== LOC100817383 (N-acyl-L-amino-acid amidohydrolase), Glycine max ==

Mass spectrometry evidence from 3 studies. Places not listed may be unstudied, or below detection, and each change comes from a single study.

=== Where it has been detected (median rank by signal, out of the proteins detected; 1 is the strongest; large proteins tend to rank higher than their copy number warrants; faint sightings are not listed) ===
- root  rank 1800 of 5500 (1 study)
- alternative protein food  rank 1700 of 4300 (1 study)
- leaf  rank 3100 of 7200 (1 study)